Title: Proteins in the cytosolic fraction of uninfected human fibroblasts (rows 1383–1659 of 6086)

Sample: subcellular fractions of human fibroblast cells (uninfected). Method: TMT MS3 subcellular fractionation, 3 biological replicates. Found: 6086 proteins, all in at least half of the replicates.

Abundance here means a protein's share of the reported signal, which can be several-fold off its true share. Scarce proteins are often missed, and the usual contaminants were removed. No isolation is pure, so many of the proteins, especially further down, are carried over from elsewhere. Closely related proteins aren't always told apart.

MPST: 170 ppm, known location: cytoplasm and mitochondrion; RALGPS2: 170 ppm, known location: cytoplasm and cell membrane; PPP1R13L: 170 ppm, known location: cytoplasm and nucleus; EEF1E1: 170 ppm, known location: cytoplasm and cytosol; USP8: 170 ppm, known location: cytoplasm and nucleus; GORASP2: 170 ppm, known location: Golgi and endoplasmic reticulum; PTPN14: 160 ppm, known location: cytoplasm and cytoskeleton; DCK: 160 ppm, known location: nucleus; DNAAF5: 160 ppm, known location: cytoplasm and dynein axonemal particle; DCPS: 160 ppm, known location: cytoplasm and nucleus; CAPRIN1: 160 ppm, known location: cytoplasm and cytoplasmic ribonucleoprotein granule; RPE: 160 ppm.
EIF2AK4: 160 ppm, known location: cytoplasm; FMC1: 160 ppm, known location: mitochondrion; TCAF1: 160 ppm, known location: cell membrane; FN3KRP: 160 ppm; ASAP1: 160 ppm, known location: cytoplasm and membrane; SPTBN4: 160 ppm, known location: cytoplasm and cytoskeleton; PPIB: 160 ppm, known location: virion and endoplasmic reticulum; HSBP1: 160 ppm, known location: nucleus; GIT2: 160 ppm; NFAT5: 160 ppm, known location: nucleus and cytoplasm; PFDN6: 160 ppm; TRIM5: 160 ppm, known location: cytoplasm and nucleus.
CLINT1: 160 ppm, known location: cytoplasm and perinuclear region; RABL6: 160 ppm, known location: cytoplasm and nucleus; POLD1: 160 ppm, known location: nucleus; NAPRT: 160 ppm, known location: cytoplasm and cytosol; STAU1: 160 ppm, known location: cytoplasm and rough endoplasmic reticulum; RPS7: 160 ppm, known location: cytoplasm and cytoskeleton; TBK1: 160 ppm, known location: cytoplasm; NMD3: 160 ppm, known location: cytoplasm and nucleus; GNPDA2: 160 ppm, known location: cytoplasm; RPLP0P6: 160 ppm; GFUS: 160 ppm; RPL19: 160 ppm, known location: cytoplasm.
KIF13A: 160 ppm, known location: cytoplasm and cytoskeleton; NAA25: 160 ppm, known location: cytoplasm; HNRNPH1: 160 ppm, known location: nucleus and nucleoplasm; IVNS1ABP: 160 ppm, known location: cytoplasm and cytoskeleton; HEATR3: 160 ppm; HTT: 160 ppm, known location: cytoplasm and nucleus; RIPK2: 160 ppm, known location: cytoplasm and cell membrane; DDX39B: 160 ppm, known location: nucleus and cytoplasm; BAX: 160 ppm, known location: mitochondrion and cytoplasm; EPG5: 160 ppm, known location: cytoplasm and perinuclear region; MEMO1: 160 ppm; PDE5A: 160 ppm.
SNX29: 160 ppm; MAP1S: 160 ppm, known location: nucleus and cytoplasm; PPM1B: 160 ppm, known location: cytoplasm and cytosol; SHMT2: 160 ppm, known location: mitochondrion and cytoplasm; ATP6V1D: 160 ppm, known location: membrane and cytoplasmic vesicle; UBE2C: 160 ppm; SERPINE1: 160 ppm, known location: secreted; TRAF2: 160 ppm, known location: cytoplasm; CBX1: 160 ppm, known location: nucleus; RBM8A: 160 ppm, known location: nucleus and cytoplasm; AP2M1: 160 ppm, known location: cell membrane and membrane; EDC3: 160 ppm, known location: cytoplasm and p-body.
NMT2: 160 ppm, known location: cytoplasm and membrane; CLTA: 160 ppm, known location: cytoplasmic vesicle membrane and membrane; IDH2: 160 ppm, known location: mitochondrion; TRAFD1: 160 ppm; TBC1D8B: 160 ppm, known location: cytoplasm and cytosol; TSC2: 160 ppm, known location: lysosome and cytoplasm; AP2A2: 160 ppm, known location: cell membrane and membrane; DNAJC9: 160 ppm, known location: nucleus and cytoplasm; TAB1: 160 ppm, known location: cytoplasm and cytosol; ZWILCH: 160 ppm, known location: chromosome and centromere; IGF2BP3: 160 ppm, known location: nucleus and cytoplasm; LTV1: 160 ppm, known location: cytoplasm.
PDCL3: 160 ppm, known location: cytoplasm and perinuclear region; ARMC9: 160 ppm, known location: cytoplasm and cytoskeleton; PPP2R5E: 160 ppm, known location: cytoplasm; RPS14: 160 ppm, known location: cytoplasm and nucleus; PUM1: 160 ppm, known location: cytoplasm and p-body; PFDN5: 160 ppm, known location: nucleus and cytoplasm; PFDN1: 160 ppm; PAK1: 160 ppm, known location: cytoplasm and cell junction; FAT1: 160 ppm, known location: cell membrane and nucleus; GMDS: 160 ppm; KYAT3: 160 ppm; PPA2: 160 ppm, known location: mitochondrion.
LTBP1: 160 ppm, known location: secreted and extracellular space; SKIC2: 160 ppm, known location: nucleus and cytoplasm; ATXN2: 160 ppm, known location: cytoplasm; HMGB2: 160 ppm, known location: nucleus and chromosome; TBC1D9B: 160 ppm, known location: membrane; AAK1: 160 ppm, known location: cell membrane and membrane; EIF3K: 160 ppm, known location: nucleus and cytoplasm; RCN1: 160 ppm, known location: endoplasmic reticulum; GLRX: 150 ppm, known location: cytoplasm; NUCB2: 150 ppm, known location: Golgi and membrane; CTNNA1: 150 ppm, known location: cytoplasm and cytoskeleton; HNRNPUL2: 150 ppm, known location: nucleus.
TRNT1: 150 ppm, known location: mitochondrion and cytoplasm; NUP98: 150 ppm, known location: nucleus and nuclear pore complex; PRKD1: 150 ppm, known location: cytoplasm and cell membrane; SRP14: 150 ppm, known location: cytoplasm; RPL35A: 150 ppm, known location: cytoplasm; FNBP1: 150 ppm, known location: cytoplasm and cytoskeleton; TSG101: 150 ppm, known location: cytoplasm and early endosome membrane; STUB1: 150 ppm, known location: cytoplasm and nucleus; SPATS2L: 150 ppm, known location: cytoplasm and nucleus; NUDT1: 150 ppm, known location: cytoplasm and cytosol; KIF1C: 150 ppm, known location: cytoplasm and cytoskeleton; IRGQ: 150 ppm, known location: lysosome and cytoplasmic vesicle.
CCS: 150 ppm, known location: cytoplasm; WDR11: 150 ppm, known location: cytoplasm and cytoskeleton; ARF1: 150 ppm, known location: Golgi and synapse; FBLIM1: 150 ppm, known location: cell junction and focal adhesion; TRAPPC11: 150 ppm, known location: Golgi; RAB7A: 150 ppm, known location: cytoplasmic vesicle and phagosome membrane; RPS17: 150 ppm, known location: cytoplasm and nucleus; BSDC1: 150 ppm; VPS37A: 150 ppm, known location: late endosome membrane and nucleus; DOCK1: 150 ppm, known location: cytoplasm and membrane; ALDH1L2: 150 ppm, known location: mitochondrion; PSMB8: 150 ppm, known location: cytoplasm and nucleus.
LRBA: 150 ppm, known location: cell membrane and endoplasmic reticulum; SYNM: 150 ppm, known location: cytoplasm and cytoskeleton; NEDD8: 150 ppm, known location: nucleus; DLC1: 150 ppm, known location: cytoplasm and cell junction; FAHD2A: 150 ppm, known location: mitochondrion; NUB1: 150 ppm, known location: nucleus; LRSAM1: 150 ppm, known location: cytoplasm; TMEM263: 150 ppm, known location: membrane; URI1: 150 ppm, known location: nucleus and cytoplasm; USP16: 150 ppm, known location: nucleus and cytoplasm; OSTF1: 150 ppm, known location: cytoplasm; RPL11: 150 ppm, known location: nucleus and nucleolus.
IGF2BP2: 150 ppm, known location: nucleus and cytoplasm; TBC1D5: 150 ppm, known location: endosome membrane and cytoplasmic vesicle; CNRIP1: 150 ppm; LIMCH1: 150 ppm, known location: cytoplasm and cytoskeleton; EIF6: 150 ppm, known location: cytoplasm and nucleus; EIF2B2: 150 ppm, known location: cytoplasm and cytosol; UBXN1: 150 ppm, known location: cytoplasm; PSMB4: 150 ppm, known location: cytoplasm and nucleus; PKLR: 150 ppm; NIF3L1: 150 ppm, known location: cytoplasm and nucleus; FKBP15: 150 ppm, known location: cytoplasm and cell projection; HDAC7: 150 ppm, known location: nucleus and cytoplasm.
TRMT5: 150 ppm, known location: mitochondrion and nucleus; BLTP3B: 150 ppm, known location: cytoplasm and cytosol; RRAGC: 150 ppm, known location: cytoplasm and nucleus; MSH2: 150 ppm, known location: nucleus and chromosome; SRA1: 150 ppm, known location: nucleus and cytoplasm; RPL12: 150 ppm, known location: cytoplasm; PSMG1: 150 ppm, known location: cytoplasm and endoplasmic reticulum; FLT1: 150 ppm, known location: cell membrane and endosome; RPLP2: 150 ppm; ARHGEF40: 150 ppm, known location: cytoplasm; P4HA1: 150 ppm, known location: endoplasmic reticulum; IARS2: 150 ppm, known location: mitochondrion.
UBE3C: 150 ppm; ECD: 150 ppm, known location: cytoplasm and nucleus; ATG16L1: 150 ppm, known location: cytoplasm and preautophagosomal structure membrane; COBLL1: 150 ppm; ANKLE2: 150 ppm, known location: endoplasmic reticulum; SRGAP1: 150 ppm; MDN1: 150 ppm, known location: nucleus and nucleolus; YTHDC2: 150 ppm, known location: cytoplasm and perinuclear region; CSPG4: 150 ppm, known location: cell membrane and apical cell membrane; THOC3: 150 ppm, known location: nucleus; CCDC91: 150 ppm, known location: membrane and Golgi; RPS16: 150 ppm, known location: cytoplasm and nucleus.
MCTS1: 150 ppm, known location: cytoplasm; TMED10: 150 ppm, known location: endoplasmic reticulum and Golgi; DUSP3: 150 ppm, known location: nucleus and cytoplasm; DDX42: 150 ppm, known location: cytoplasm and nucleus; DDAH2: 150 ppm, known location: cytoplasm and mitochondrion; BASP1: 140 ppm, known location: cell membrane and cell projection; HSPA14: 140 ppm, known location: cytoplasm and cytosol; SH3GLB1: 140 ppm, known location: cytoplasm and Golgi; NUP50: 140 ppm, known location: nucleus and nuclear pore complex; ACSL4: 140 ppm, known location: mitochondrion and peroxisome; CDK5: 140 ppm, known location: cytoplasm and nucleus; HEXB: 140 ppm, known location: lysosome and cytoplasmic vesicle.
LPXN: 140 ppm, known location: cytoplasm and cell junction; CHUK: 140 ppm, known location: cytoplasm and nucleus; EXOSC10: 140 ppm, known location: cytoplasm and nucleus; BZW2: 140 ppm, known location: cytoplasm; PPIE: 140 ppm, known location: nucleus; SMYD5: 140 ppm, known location: cytoplasm; LCMT1: 140 ppm; RPS12: 140 ppm, known location: cytoplasm and nucleus; PLOD1: 140 ppm, known location: rough endoplasmic reticulum membrane; ASPM: 140 ppm, known location: cytoplasm and cytoskeleton; GSDMD: 140 ppm, known location: cytoplasm and cytosol; BAG5: 140 ppm.
CTPS2: 140 ppm; PPP3CB: 140 ppm, known location: cytoplasm; PCNP: 140 ppm, known location: nucleus; CASP4: 140 ppm, known location: cytoplasm and cytosol; LIMS1: 140 ppm, known location: cell junction and focal adhesion; NUP88: 140 ppm, known location: nucleus and nuclear pore complex; DHX38: 140 ppm, known location: nucleus; NF1: 140 ppm, known location: nucleus and nucleolus; UBR2: 140 ppm, known location: nucleus and chromosome; CBL: 140 ppm, known location: cytoplasm and cell membrane; DDX20: 140 ppm, known location: cytoplasm and nucleus; TRAPPC8: 140 ppm, known location: Golgi.
SRGAP2: 140 ppm, known location: cell membrane and cell projection; CBX3: 140 ppm, known location: nucleus; RPL34: 140 ppm, known location: cytoplasm and cytosol; HDGFL2: 140 ppm, known location: nucleus and cytoplasm; SPDL1: 140 ppm, known location: cytoplasm and cytoskeleton; THRAP3: 140 ppm, known location: nucleus and nucleoplasm; VPS53: 140 ppm, known location: Golgi and endosome membrane; FAM50A: 140 ppm, known location: nucleus; PATL1: 140 ppm, known location: cytoplasm and p-body; FBXO30: 140 ppm; DCTN3: 140 ppm, known location: cytoplasm and cytoskeleton; CSNK2A2: 140 ppm, known location: nucleus and cytoplasm.
PDIA6: 140 ppm, known location: endoplasmic reticulum and cell membrane; MIOS: 140 ppm, known location: lysosome; ATG2B: 140 ppm, known location: preautophagosomal structure membrane and lipid droplet; TRMT6: 140 ppm, known location: nucleus; WDR47: 140 ppm, known location: cytoplasm and cytoskeleton; CAPN7: 140 ppm, known location: nucleus; CCDC25: 140 ppm, known location: cell membrane and endomembrane system; ARHGAP5: 140 ppm, known location: cytoplasm and cell membrane; PHAX: 140 ppm, known location: nucleus and nucleoplasm; WDR26: 140 ppm, known location: cytoplasm and nucleus; C9orf78: 140 ppm, known location: nucleus and chromosome; RPS15A: 140 ppm, known location: cytoplasm and nucleus.
TYMS: 140 ppm, known location: nucleus and cytoplasm; RWDD1: 140 ppm; PRRC2B: 140 ppm; NUF2: 140 ppm, known location: nucleus and chromosome; PWP1: 140 ppm, known location: nucleus and nucleolus; SRRM2: 140 ppm, known location: nucleus; CDK11B: 140 ppm, known location: cytoplasm and nucleus; TSR1: 140 ppm, known location: nucleus and nucleolus; CEP350: 140 ppm, known location: cytoplasm and cytoskeleton; MXRA5: 140 ppm, known location: secreted; PDZRN3: 140 ppm, known location: synapse and cytoplasm; CEP170B: 140 ppm, known location: cytoplasm and cytoskeleton.
ACTR10: 140 ppm, known location: cytoplasm and cytoskeleton; JCAD: 140 ppm, known location: cell junction and adherens junction; PRKAR1B: 140 ppm, known location: cell membrane; ALDOC: 140 ppm; WASF2: 140 ppm, known location: cytoplasm and cytoskeleton; RHOC: 140 ppm, known location: cell membrane and cleavage furrow; BAG2: 140 ppm; USP11: 140 ppm, known location: nucleus and cytoplasm; UBE2I: 140 ppm, known location: nucleus and cytoplasm; CC2D1B: 140 ppm, known location: nucleus; CTU2: 140 ppm, known location: cytoplasm; PDE12: 140 ppm, known location: mitochondrion.
ATG4B: 140 ppm, known location: cytoplasm and cytosol; MAP3K20: 140 ppm, known location: cytoplasm and nucleus; ABCF3: 140 ppm; ELMO2: 140 ppm, known location: cytoplasm and cytosol; ATL3: 140 ppm, known location: endoplasmic reticulum; CWF19L1: 140 ppm; GLMN: 140 ppm; HCFC1: 140 ppm, known location: cytoplasm and nucleus; APEX1: 140 ppm, known location: nucleus and nucleolus; FDPS: 140 ppm, known location: cytoplasm; ARHGAP31: 140 ppm, known location: cell projection and lamellipodium; STK4: 140 ppm, known location: cytoplasm and nucleus.
SH2D4A: 140 ppm, known location: cytoplasm; PIR: 140 ppm, known location: nucleus and cytoplasm; PAIP1: 140 ppm, known location: cytoplasm; PIK3R4: 130 ppm, known location: late endosome and cytoplasmic vesicle; PMM1: 130 ppm, known location: cytoplasm; FBN1: 130 ppm, known location: secreted and extracellular space; CD2BP2: 130 ppm, known location: cytoplasm and nucleus; ZC3H7B: 130 ppm, known location: nucleus; CTDP1: 130 ppm, known location: nucleus and cytoplasm; ITSN1: 130 ppm, known location: endomembrane system and synapse; L3HYPDH: 130 ppm; RBM12: 130 ppm, known location: nucleus.
ERAP1: 130 ppm, known location: endoplasmic reticulum.